fbf1.L, Fas-binding factor 1 C-terminal domain-containing protein in Xenopus laevis

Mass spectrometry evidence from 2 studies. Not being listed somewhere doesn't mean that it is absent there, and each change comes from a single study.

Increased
  dexamethasone (24 h) vs not induced [Xenopus laevis A6-MCI kidney epithelial cells (inducible Multicilin)]: quantified only in 24 h (n=3)
  dexamethasone (72 h) vs not induced [Xenopus laevis A6-MCI kidney epithelial cells (inducible Multicilin)]: quantified only in 72 h (n=3)

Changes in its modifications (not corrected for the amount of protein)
  S210 phosphorylation (A0A974BYU1): Gwl depletion vs control antibody, at germinal vesicle breakdown [progesterone-matured Xenopus laevis oocytes injected with HA-TRIM21 mRNA]: quantified only in Gwl-depleted GVBD (n=5)
  T218 phosphorylation (A0A974BYU1): Gwl depletion vs control antibody, at germinal vesicle breakdown [progesterone-matured Xenopus laevis oocytes injected with HA-TRIM21 mRNA]: quantified only in Gwl-depleted GVBD (n=5)